## Mapk8ip3 (C-Jun-amino-terminal kinase-interacting protein 3 isoform X1), Cavia porcellus

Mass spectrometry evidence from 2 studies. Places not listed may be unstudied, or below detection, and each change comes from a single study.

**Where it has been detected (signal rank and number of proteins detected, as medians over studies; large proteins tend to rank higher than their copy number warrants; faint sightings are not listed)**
retina; rank 1800 of 6600 (1 study)

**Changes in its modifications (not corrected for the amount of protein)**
S374 phosphorylation (XP_012997063.1): aortic constriction plus isoproterenol heart failure vs sham control [left ventricle free wall of guinea pig hearts]: 1.4x higher (n=4)
S594 phosphorylation (XP_012997063.1): aortic constriction plus isoproterenol heart failure vs sham control [left ventricle free wall of guinea pig hearts]: 1.5x lower (n=4)
S594 phosphorylation (XP_012997063.1): SB p38 inhibitor treatment vs no inhibitor, both in aortic constriction plus isoproterenol heart failure [left ventricle free wall of guinea pig hearts]: 1.4x higher (n=4)